Proteins co-purifying with HA-tagged mitochondrial RNA polymerase in procyclic-form Trypanosoma brucei

In trypanosomes, the mitochondrial RNA polymerase (mtRNAP) both transcribes the kinetoplast DNA and takes part in its replication. Here, insect-stage (procyclic) Trypanosoma brucei carrying an endogenously HA-tagged mtRNAP were fractionated with digitonin to enrich mitochondria. The solubilised mitochondrial proteins were then captured on anti-HA beads and compared with control pull-downs. Proteins enriched over the control are candidate partners of the polymerase.

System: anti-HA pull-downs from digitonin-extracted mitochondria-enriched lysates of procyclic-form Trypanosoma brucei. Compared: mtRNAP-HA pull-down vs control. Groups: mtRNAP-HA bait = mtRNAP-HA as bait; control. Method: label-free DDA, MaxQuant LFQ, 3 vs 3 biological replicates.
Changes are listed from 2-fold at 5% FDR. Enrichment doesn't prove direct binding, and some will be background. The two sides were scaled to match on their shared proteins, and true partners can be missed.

Of 422 proteins compared, 5 were enriched.

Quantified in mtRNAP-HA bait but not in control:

| gene | replicates detected |
| --- | --- |
| Tb927.11.5780 | 3/3 |
| Tb927.6.4510 | 3/3 |
| Tb927.9.7670 | 3/3 |
| Tb927.11.15850 | 3/3 |
| Tb927.11.6980 | 3/3 |

The bait, mtRNAP (Tb927.11.5780), and the hypothetical protein Tb927.6.4510, which the study names mitochondrial transcription factor 1 (mtTF1), were found only in the bait pull-downs. mtTF1 is restricted to kinetoplastids. Three further proteins were also seen only with the bait and are less well characterised.